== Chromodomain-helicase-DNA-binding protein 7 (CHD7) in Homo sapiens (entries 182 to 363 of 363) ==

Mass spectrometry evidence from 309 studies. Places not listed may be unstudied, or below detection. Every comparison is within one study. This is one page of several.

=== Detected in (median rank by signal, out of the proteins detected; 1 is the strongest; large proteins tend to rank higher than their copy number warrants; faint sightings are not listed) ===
* OCI-AML3 cells  #4200 of 6000 (1 study)
* ovarian tumor  #5100 of 8900 (1 study)
* tumor  #4300 of 6200 (1 study)
* Calu-3 cells (Homo sapiens with Severe acute respiratory syndrome coronavirus 2)  #4700 of 7400 (1 study)
* patient-derived tumoroids  #4500 of 6600 (1 study)
* MIA PaCa-2 cells  #5300 of 8600 (1 study)
* OV81.2 cells  #5000 of 7200 (1 study)
* SNU-C5 cells  #5300 of 8000 (1 study)
* aortic endothelial cells  #5500 of 8600 (1 study)
* cultured cancer cells  #5500 of 8300 (1 study)
* SNU-C5 cells (Homo sapiens with Escherichia coli)  #5800 of 9100 (1 study)
* brain endothelial cells  #5700 of 8500 (1 study)
* prostate cancer cells  #6200 of 9600 (1 study)

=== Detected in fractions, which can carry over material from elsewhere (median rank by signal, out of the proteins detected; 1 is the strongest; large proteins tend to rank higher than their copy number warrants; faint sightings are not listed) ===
* Huh7 cells, nucleus  #250 of 4200 (1 study)
* MDA-MB-231 cells, extracellular vesicles  #270 of 1900 (1 study)
* HEK293 cells, chromatin  #500 of 4500 (1 study)
* REH cells, nucleus  #310 of 1400 (1 study)
* KBM-7 cells, chromatin  #560 of 3200 (1 study)
* HEK293T cells, microsomes  #1200 of 6400 (1 study)

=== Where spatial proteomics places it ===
* nucleus  NCI-H1568 cells, NCI-H1975 cells, NCI-H2009 cells
* high-density nucleosol, including ribosome  NCI-H322 cells, U251 cells

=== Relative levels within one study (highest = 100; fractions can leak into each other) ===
* HCC1187 cells 100, HCC1569 cells 89, BT-549 cells 75, HCC1937 cells 66, down to MCF7 cells 51
* HCC1599 cells 100, HCC2157 cells 77, SUM185PE cells 64, HCC1937 cells 51, down to MDA-MB-231 cells 37
* embryoid bodies 100, induced pluripotent stem cells 50, foreskin fibroblasts 16
* induced pluripotent stem cells 100, HT-29 cells 63, RKO cells 58
* embryonic stem cells 100, embryoid bodies 99, foreskin fibroblasts 48
* embryoid bodies 100, embryonic stem cells 79, foreskin fibroblasts 53
* HEL92.1.7 cells 100, RS4;11 cells 89, OCI-AML5 cells 83, SET-2 cells 55, down to U-937 cells 7
* TANOUE cells 100, REH cells 98, 697 cells 92, SUP-B15 cells 92, down to BE-13 cells 24
* induced pluripotent stem cells 100, iPSC-derived endothelial cells 14, HUVEC 6
* HEK293T cells 100, U2OS cells 58, HCT116 cells 52, RPE1 cells 34
* fractions of neural stem cells: nucleus 100, whole 10, cytosol 4

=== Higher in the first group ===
* primary B cells isolated from human peripheral blood and cultured; EBV infection (2 days) vs uninfected: 1.6× (n=3)
* primary B cells isolated from human peripheral blood and cultured; EBV infection (4 days) vs uninfected: 1.7× (n=3)
* primary B cells isolated from human peripheral blood and cultured; EBV infection (7 days) vs uninfected: 1.5× (n=3)
* primary B cells isolated from human peripheral blood and cultured; EBV infection (14 days) vs uninfected: 1.3× (n=3)
* surgically resected breast tissue from patients with triple-negative breast cancer; triple-negative breast tumor vs matched adjacent non-tumor tissue: 2.3× (n=9)
* embryoid bodies differentiated from human hi12 iPSCs vs human hi12 induced pluripotent stem cells; embryoid bodies vs iPSCs: 2× (n=3)
* crude chromatin fraction of human HEK293 cells; heat shock vs control: 2× (n=3)
* human HFFF-TERT fibroblasts; MG132 (from 2 h after infection) vs no MG132, in vaccinia virus infection at 12 h: 1.7× (n=3)
* human HT-29 colorectal adenocarcinoma cells; 25 µM mitragynine (24 h) vs DMSO vehicle: 2.1× (n=5)
* human HT-29 colorectal adenocarcinoma cells; 50 µM mitragynine (24 h) vs DMSO vehicle: 2.5× (n=5)
* human induced pluripotent stem cells 201B7 vs human dermal fibroblasts HDF1388 in culture; iPSC 201B7 vs parental dermal fibroblasts: quantified only in iPSC (n=3)
* human KOLF2.1J iPSCs differentiated into neurons in culture; day 3 of neuronal differentiation vs undifferentiated iPSCs: 2.1× (n=5)
* human NGN3-inducible iPSC-derived neurons (NGN3m line) differentiated in culture; day 1 vs day 0 of doxycycline-induced NGN3 differentiation: 1.7× (n=3)
* human NGN3-inducible iPSC-derived neurons (NGN3m line) differentiated in culture; day 3 vs day 0 of doxycycline-induced NGN3 differentiation: 2.6× (n=3)
* human NGN3-inducible iPSC-derived neurons (NGN3m line) differentiated in culture; day 5 vs day 0 of doxycycline-induced NGN3 differentiation: 2.5× (n=3)
* early-stage non-small cell lung cancer tumours; large cell neuroendocrine carcinoma vs adenocarcinoma: 2.6× (n=10)
* 3D neural stem cell spheroids derived from human SBAD2 iPSCs by neural induction vs human SBAD2 induced pluripotent stem cells; day 21 neural stem cells vs day 0 iPSCs: quantified only in D21 control (n=5)
* human ReNcell neural stem cells differentiated into neurons; day 3 vs day 0 of neuronal induction, 2D culture: 1.4× (n=2)
* human ReNcell neural stem cells differentiated into neurons; day 18 vs day 0 of neuronal induction, 3D culture: 1.7× (n=2)
* human SH-SY5Y neuroblastoma cells; differentiated vs undifferentiated, wild type: 2× (n=3)
* human naive pluripotent stem cells differentiated in 2D culture toward trophectoderm; 2% DMSO vs N2B27 medium without DMSO: 1.9×

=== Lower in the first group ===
* brain organoids derived from human induced pluripotent stem cells; prototypic OROV BeAn infection vs mock: 1.6× (n=3)
* human cerebral organoids derived from stem cells; day 120 vs day 0 of differentiation: 1.3× (n=4)
* 10-week cortical organoids differentiated from human induced pluripotent stem cells vs human induced pluripotent stem cells (UCLiOO017-A-1 line); cortical organoids (IDMA medium) vs undifferentiated iPSCs: quantified only in iPSC (n=3)
* human H9 embryonic stem cells grown on Matrigel after passage on mouse feeder fibroblasts; DAP5 shRNA knockdown vs non-targeting shRNA: 1.9× (n=4)
* human GSC456 glioblastoma stem cells; YRDC knockdown vs control knockdown, both in high threonine medium: 1.5× (n=4)
* human HCC827 lung adenocarcinoma cells; gefitinib-resistant HCC827/GR vs parental HCC827: 6.7× (n=3)
* human HEK293T cells; cysteine-free medium vs complete medium (24 h): 1.7× (n=4)
* human HT29 colorectal cancer cells; PHD2 and GSTP1 double knockout vs control: 1.6× (n=3)
* human Huh7.5 hepatoma cells transduced with lentivirus; Zika virus infection vs mock, in empty-vector control cells: quantified only in control mock (n=4)
* human Huh7.5 hepatoma cells transduced with lentivirus; dengue virus 2 infection vs mock, in empty-vector control cells: quantified only in control mock (n=5)
* human iPSC-derived cells carrying doxycycline-inducible NGN2, cultured feeder-free; day 7 of neuronal induction vs undifferentiated iPSCs: 1.7× (n=3)
* human iPSC-derived cells carrying doxycycline-inducible NGN2, cultured feeder-free; day 14 of neuronal induction vs undifferentiated iPSCs: 1.6× (n=3)
* human iPSC-derived cardiomyocytes; day 60 vs day 5 of maturation, wild type: 6.6× (n=3)
* human iPSC-derived endothelial cells vs human induced pluripotent stem cells; iPSC-derived endothelial cells (day 21) vs undifferentiated iPSCs: 6.2× (n=3)
* human induced pluripotent stem cells differentiated into keratinocytes in culture; day 17 of differentiation vs day 0: 4.5× (n=5)
* human KOLF2.1J iPSCs differentiated into neurons in culture; day 10 of neuronal differentiation vs undifferentiated iPSCs: 1.6× (n=5)
* human KOLF2.1J iPSCs differentiated into neurons in culture; day 14 of neuronal differentiation vs undifferentiated iPSCs: 2.2× (n=5)
* human KOLF2.1J iPSCs differentiated into neurons in culture; day 21 of neuronal differentiation vs undifferentiated iPSCs: 2.7× (n=5)
* human KOLF2.1J iPSCs differentiated into neurons in culture; day 28 of neuronal differentiation vs undifferentiated iPSCs: 4.2× (n=5)
* human Ff-I01 iPSCs differentiated into hepatocyte-like cells in 2D culture; day 17 of differentiation vs day 0 iPSCs: 2.9× (n=2)
* human Ff-I01 iPSCs differentiated into hepatocyte-like cells in 2D culture; day 21 of differentiation vs day 0 iPSCs: 2.5× (n=3)
* human K029A melanoma cells; chronic BRAF-inhibitor resistant vs parental, both DMSO-treated: 1.4× (n=3)
* NP-40-soluble proteins of human K562 cells; heat shock (0 h recovery) vs mock shock: 1.9× (n=3)
* NP-40-soluble proteins of human K562 cells; heat shock (1 h recovery) vs mock shock: 1.8× (n=3)
* NP-40-soluble proteins of human K562 cells; heat shock (2 h recovery) vs mock shock: 1.7× (n=3)
* NP-40-soluble proteins of human K562 cells; heat shock (3 h recovery) vs mock shock: 1.6× (n=3)
* human MDA-MB-231 breast cancer cells; palbociclib (7 days) vs DMSO, in serum-containing medium: 1.5× (n=2)
* human MDA-MB-231 breast cancer cells; palbociclib (7 days) vs DMSO, serum-free medium for the last 24 h: 1.5× (n=3)
* human MM1.S multiple myeloma cells; dexamethasone plus spironolactone 10 µM vs solvent control: 1.7× (n=4)
* human MO3.13 oligodendroglial cell line; PMA vs untreated: 1.8× (n=3)
* human NB1 neuroblastoma cells; ALKAL2 with lorlatinib vs ALKAL2 alone, 24 h: 1.3× (n=2)
* human NCI-H1944 lung adenocarcinoma cells; IFN-γ (48 h) vs no IFN-γ, both with PTP4A1 siRNA: 1.4× (n=3)
* hSYN1::dTomato-positive cells FACS-sorted from telencephalic organoids grown from human H9 dual reporter stem cells; day 120 vs day 40 in hSYN1::dTomato+ neurons: 1.6× (n=3)
* human OMM2.5 uveal melanoma cells expressing Cas9 with a doxycycline-inducible CDS2 sgRNA; doxycycline-induced CDS2 knockout vs DMSO vehicle: 1.4× (n=3)
* human PANC-1 pancreatic cancer cells; RMC-7977 (168 h) vs DMSO: 1.6× (n=3)
* pancreatic cells differentiated in vitro from human embryonic stem cell line HUES8; day 59 duct-like organoids vs day 13 pancreatic progenitors: 1.7× (n=3)
* human PaTu-8902 pancreatic cancer cells; 500 nM brequinar (7 days) vs DMSO: 1.8× (n=3)
* human PaTu-8902 pancreatic cancer cells; 5 uM brequinar (7 days) vs DMSO: 2.8× (n=3)
* human PaTu-8988T pancreatic cancer cells; 5 uM brequinar (24 h) vs DMSO: 1.3× (n=3)
* human ReNcell neural stem cells differentiated into neurons; day 18 vs day 0 of neuronal induction, 2D culture: 1.6× (n=2)
* human SEM B-cell acute lymphoblastic leukemia cells carrying an auxin-inducible degron on CTCF; CTCF degradation by IAA (48 h) vs untreated: 1.4× (n=3)
* human SH-SY5Y neuroblastoma cells; FT671 vs DMSO, undifferentiated: 2.9× (n=3)
* human SU-DHL-6 diffuse large B cell lymphoma cells; DOT1L inhibitor plus EZH2 inhibitor vs DMSO: 1.7× (n=4)
* human SW1222 colorectal cancer cells; hypoxia vs normoxia, both at pH 6.4: 1.5× (n=3)
* intact dorsal forebrain-enriched telencephalic organoids grown from human H9 embryonic stem cells; day 60 vs day 40: 1.4× (n=3)
* intact dorsal forebrain-enriched telencephalic organoids grown from human H9 embryonic stem cells; day 90 vs day 60: 1.4× (n=3)
* chromatin fraction of human U2OS cells; H2O2 (60 min) vs untreated: 1.5× (n=4)

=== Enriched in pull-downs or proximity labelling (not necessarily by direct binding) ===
* streptavidin pull-downs of biotinylated proteins from human A375 melanoma cells expressing miniTurbo-tagged SOX10 vs streptavidin pull-downs of biotinylated proteins from human A375 melanoma cells expressing nuclear-localized miniTurbo; N-terminal miniTurbo-SOX10 pull-down vs NLS-miniTurbo control: quantified only in mT-SOX10 (n=3)
* streptavidin pull-downs of biotinylated proteins from human AD-293 cells transiently expressing BirA* fusions, grown with biotin; BirA*-TLK2 pull-down vs BirA* alone: 7.4× (n=9)
* BirA fusion streptavidin pull-downs from human CTV-1 cells; PU.1-BirA vs NLS-BirA: 3.9× (n=3)
* BirA fusion streptavidin pull-downs from human CTV-1 cells; PU.1 ΔQ-BirA vs NLS-BirA: 3.2× (n=3)
* BioID streptavidin pull-downs of BirA*-GR from human Flp-In T-REx 293 cells vs streptavidin pull-downs of BirA* control from human Flp-In T-REx 293 cells; BirA*-GR pull-down vs BirA* alone, both with dexamethasone: 11× (n=2)
* BioID proximity-labeling pull-downs from human Flp-In T-REx 293 cells; BirA-ADAR1 p110 EAA mutant vs BirA-GFP, untreated: quantified only in p110 EAA untreated (n=3)
* streptavidin pull-downs of biotinylated proteins from human HAP1 cells; TurboID-PARP7 pull-down vs parental cells without TurboID: quantified only in TurboID-PARP7 (n=3)
* APEX proximity-labelling streptavidin pull-downs from human HEK293 cells expressing mu-opioid receptor; EYA4-APEX vs cytosolic APEX: 4.7× (n=3)
* streptavidin pull-downs from human HEK293 cells; EHMT2-BirA*Flag pull-down vs BirA*Flag alone: quantified only in EHMT2 BioID (n=3)
* streptavidin pull-downs from human HEK293 cells; BirA*Flag-tLT330 pull-down vs BirA*Flag alone: 3× (n=3)
* streptavidin pull-downs from human HEK293 cells; tLT330-BirA*Flag pull-down vs BirA*Flag alone: 4.7× (n=3)
* streptavidin pull-downs from human HEK293T cells transiently expressing BirA* fusion proteins; BirA*-CoREST1 pull-down vs BirA*-NLS: 3.1× (n=3)
* streptavidin pull-downs from human HEK293T cells transiently expressing BirA* fusion proteins; BirA*-PHF21A pull-down vs BirA*-NLS: 3.6× (n=3)
* streptavidin pull-downs of biotinylated proteins from human HEK293T cells; N-terminal BirA-PAX3-FOXO1 proximity labelling vs BirA alone: 43× (n=4)
* streptavidin pull-downs of biotinylated proteins from human HEK293T cells; C-terminal BirA-PAX3-FOXO1 proximity labelling vs BirA alone: 53× (n=4)
* anti-GFP chromatin pull-downs from human HEK293T cells with doxycycline-induced GFP-tagged protein; ZBTB11-GFP pull-down vs GFP alone: quantified only in ZBTB11-GFP (n=2)
* anti-GFP chromatin pull-downs from human HEK293T cells with doxycycline-induced GFP-tagged protein; ZBTB7A-GFP pull-down vs GFP alone: quantified only in ZBTB7A-GFP (n=2)
* streptavidin pull-downs from human 293T cells expressing TurboID; TurboID-FOXI1 pull-down vs TurboID alone: quantified only in FOXI1 bait (n=3)
* streptavidin pull-downs from human 293T cells expressing TurboID; TurboID-FOXL1 pull-down vs TurboID alone: 9.8× (n=3)
* streptavidin pull-downs from human 293T cells expressing TurboID; TurboID-FOXN4 pull-down vs TurboID alone: 21× (n=3)
* streptavidin pull-downs of biotinylated proteins from human HEK293T cells expressing miniTurbo fusions; MAFG miniTurbo pull-down (DMSO) vs NLS-miniTurbo control: 41× (n=2)
* streptavidin pull-downs of biotinylated proteins from human HEK293T cells expressing miniTurbo fusions; ZNF746 miniTurbo pull-down (DMSO) vs NLS-miniTurbo control: 9× (n=3)
* streptavidin pull-downs of biotinylated proteins from live human HEK293T cells expressing APEX2 constructs; APEX2-lamin A fusion vs free APEX2: 2.6× (n=4)
* anti-FLAG pull-downs from nuclear extract of human induced pluripotent stem cells; MBD3-3xFLAG pull-down vs untagged control pull-down: 2.1× (n=3)
* neutravidin pull-downs of biotinylated proteins from human NB4 cells expressing BirA ligase; C/EBPα p42-BirA vs BirA alone: 37× (n=8)
* neutravidin pull-downs of biotinylated proteins from human NB4 cells expressing BirA ligase; C/EBPα p30-BirA vs BirA alone: 8.1× (n=4)
* BioID proximity-labelled proteins from human T-REx HEK293 cells; NS5 BioID vs negative control: 6.7× (n=4)
* streptavidin pull-downs from human U2OS cells expressing myc-BirA* constructs; myc-BirA*-TLE1 proximity labelling vs myc-BirA* alone: 11× (n=2)
* streptavidin pull-downs from human U2OS cells expressing myc-BirA* constructs; myc-BirA*-TLE3 proximity labelling vs myc-BirA* alone: 3.4× (n=2)
* streptavidin pull-downs of biotinylated proteins from human WM164 melanoma cells expressing TurboID; TurboID-MAFG proximity labeling vs TurboID-NLS control: 2.8× (n=3)

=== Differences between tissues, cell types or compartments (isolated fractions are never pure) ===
* Homo sapiens cultured cells; nucleus vs cytoplasm in mock-infected cells: 63× higher (n=4)
* Homo sapiens; fibroblasts vs iPSCs: 3.1× lower (n=3)
* Homo sapiens; foreskin fibroblasts vs H9 embryonic stem cells: 2.1× lower (n=3)
* Homo sapiens; foreskin fibroblasts vs HS980 embryonic stem cells: 1.4× lower (n=3)
* Homo sapiens HEK293F cells; nuclear fraction vs cytoplasmic fraction: quantified only in nucleus input (n=4)
* Homo sapiens; HT-29 cells vs iPSCs: 1.6× lower (n=3)
* Homo sapiens; HUVECs vs iPSCs: 14× lower (n=3)
* human neural stem cells; nucleus vs whole cell input: 9.2× higher (n=4)
* human neural stem cells; nucleus vs cytosol: 23× higher (n=4)
* Homo sapiens; RKO cells vs iPSCs: 1.7× lower (n=3)

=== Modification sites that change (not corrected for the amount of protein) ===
* K1116 acetylation (Q9P2D1): human HAP1 cells; HDAC3 knockout with catalytically inactive HDAC3 vs wild type: 1.5× higher (n=3)
* K1962 acetylation (Q9P2D1): human HAP1 cells; HDAC3 knockout with catalytically inactive HDAC3 vs wild type: 1.7× higher (n=3)
* K2186 acetylation (Q9P2D1): human HAP1 cells; MS-275 (3 µM, 6 h) vs untreated: 1.3× lower (n=3)
* K2186 acetylation (Q9P2D1): human HAP1 cells; HDAC3 knockout with catalytically inactive HDAC3 vs wild type: 2× higher (n=3)
* K2201 acetylation (Q9P2D1): human HAP1 cells; HDAC3 knockout with catalytically inactive HDAC3 vs wild type: 1.8× higher (n=3)
* K2329 acetylation (Q9P2D1): human HAP1 cells; HDAC3 knockout with catalytically inactive HDAC3 vs wild type: 1.4× higher (n=3)
* K2941 acetylation (Q9P2D1): human HAP1 cells; HDAC3 knockout with catalytically inactive HDAC3 vs wild type: 1.9× higher (n=3)
* S1874 phosphorylation (Q9P2D1): human pluripotent stem cells differentiating into cerebral organoids; 1 day vs 0 min of differentiation: 1.5× higher (n=4)
* S1874 phosphorylation (Q9P2D1): human pluripotent stem cells differentiating into cerebral organoids; 4 days vs 0 min of differentiation: 2.4× higher (n=4)
* S1874 phosphorylation (Q9P2D1): human SW-480 colorectal adenocarcinoma cells; LB-100 (4 µM, 12 h) vs untreated: 1.7× lower (n=4)
* S2229 phosphorylation (Q9P2D1): human pluripotent stem cells differentiating into cerebral organoids; 4 days vs 0 min of differentiation: 4.5× higher (n=4)
* S2229 phosphorylation (Q9P2D1): human pluripotent stem cells differentiating into cerebral organoids; 8 days vs 0 min of differentiation: 3.4× higher (n=4)
* S2275 phosphorylation (Q9P2D1): human BL-2 Burkitt lymphoma cells; 30 min anti-IgM stimulation vs unstimulated, both with DMSO solvent: 1.3× lower (n=2)
* S2356 phosphorylation (Q9P2D1): human BT-474 cells; 10% serum (10 min) vs untreated: 3.6× higher (n=4)
* S2356 phosphorylation (Q9P2D1): human DLD-1 cells; 10% serum (10 min) vs untreated: 2.6× higher (n=4)
* S2356 phosphorylation (Q9P2D1): human skin-derived mast cells cultured from skin; SCF (8 min) vs untreated: quantified only in SCF 8 min (n=3)
* S2395 phosphorylation (Q9P2D1): human BL-2 Burkitt lymphoma cells; 30 min anti-IgM stimulation vs unstimulated, both with DMSO solvent: 1.5× higher (n=2)
* S2395 phosphorylation (Q9P2D1): human WTC11 induced pluripotent stem cells in pluripotency medium; hypertonic shock for 5 min vs untreated control: 3.7× lower (n=4)
* S2533 phosphorylation (Q9P2D1): human DLD-1 cells; 10% serum (10 min) vs untreated: 6.5× higher (n=4)
* S2533 phosphorylation (Q9P2D1): human PANC-1 pancreatic carcinoma cells; vvDD-IL2 vaccinia virus infection vs mock: 1.8× higher (n=4)
* S2533 phosphorylation (Q9P2D1): human pancreatic ductal adenocarcinoma cells; copanlisib plus subasumstat (24 h) vs vehicle control (24 h): 1.6× lower (n=3)
* S2533 phosphorylation (Q9P2D1): human SU-DHL-4 cells; additional 10% serum (10 min) vs untreated: 2.6× higher (n=4)
* S2559 phosphorylation (Q9P2D1): human RPE1 epithelial cells; DYRK1B-SFB overexpression (doxycycline, 36 h) vs DYRK1B control line: 1.4× lower (n=2)
* S2559 phosphorylation (Q9P2D1): human SW-480 colorectal adenocarcinoma cells; LB-100 (4 µM, 12 h) vs untreated: 1.7× lower (n=4)
* S2956 phosphorylation (Q9P2D1): human pluripotent stem cells differentiating into cerebral organoids; 4 days vs 0 min of differentiation: 1.4× higher (n=4)
* S2956 phosphorylation (Q9P2D1): human pluripotent stem cells differentiating into cerebral organoids; 8 days vs 0 min of differentiation: 1.4× higher (n=4)
* S2956 phosphorylation (Q9P2D1): human SW-480 colorectal adenocarcinoma cells; LB-100 (4 µM, 12 h) vs untreated: 1.6× lower (n=4)
* S2956 phosphorylation (Q9P2D1): human SW837 colorectal cancer cells; MRTX1257 (72 h) vs DMSO: 2× lower (n=4)
* S2961 phosphorylation (Q9P2D1): human OVCAR5 ovarian cancer cells; cisplatin for 24 h vs untreated, V5 control cells: 1.8× higher (n=4)
* S2961 phosphorylation (Q9P2D1): human OVCAR5 ovarian cancer cells; cisplatin for 24 h vs untreated, V5-CT45 cells: 1.9× higher (n=4)
* S301 phosphorylation (Q9P2D1): human D425 medulloblastoma cells; bFGF (50 ng/ml, 5 min) vs PBS, both with DMSO pretreatment: 1.3× higher (n=3)
* S557 phosphorylation (Q9P2D1): human pancreatic islets from an organ donor; GLP-1 (100 nM) vs buffer with 10 mM glucose: 4.9× lower (n=4)
* S557 phosphorylation (Q9P2D1): human pluripotent stem cells differentiating into cerebral organoids; 4 days vs 0 min of differentiation: 1.7× higher (n=4)
* S637 phosphorylation (Q9P2D1): human OVCAR5 ovarian cancer cells; cisplatin for 24 h vs untreated, V5 control cells: 3.5× higher (n=4)
* S768 phosphorylation (Q9P2D1): human pancreatic ductal adenocarcinoma cells; copanlisib (24 h) vs vehicle control (24 h): 1.6× lower (n=3)
* S768 phosphorylation (Q9P2D1): human pancreatic ductal adenocarcinoma cells; copanlisib plus subasumstat (24 h) vs vehicle control (24 h): 1.7× lower (n=3)
* T2227 phosphorylation (Q9P2D1): human pluripotent stem cells differentiating into cerebral organoids; 4 days vs 0 min of differentiation: 2.9× higher (n=4)
* T2227 phosphorylation (Q9P2D1): human pluripotent stem cells differentiating into cerebral organoids; 8 days vs 0 min of differentiation: 2.5× higher (n=4)
* T2472 phosphorylation (Q9P2D1): human DLD-1 cells; 10% serum (10 min) vs untreated: 31× higher (n=4)
* T2542 phosphorylation (Q9P2D1): human pluripotent stem cells differentiating into cerebral organoids; 8 days vs 0 min of differentiation: 1.6× higher (n=4)
* T2551 phosphorylation (Q9P2D1): human pluripotent stem cells differentiating into cerebral organoids; 4 days vs 0 min of differentiation: 2.2× higher (n=4)
* T2551 phosphorylation (Q9P2D1): human pluripotent stem cells differentiating into cerebral organoids; 8 days vs 0 min of differentiation: 2.5× higher (n=4)